Methyldodecanoic acid

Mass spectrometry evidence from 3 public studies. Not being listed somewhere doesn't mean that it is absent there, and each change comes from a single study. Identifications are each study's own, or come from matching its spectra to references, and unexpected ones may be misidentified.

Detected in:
  blood serum (Homo sapiens); 2 studies
  cultured cells (Trypanosoma brucei brucei); 1 study

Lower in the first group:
  22 h after race walking vs before exercise — serum of male student race walkers — 2.4x (n=19)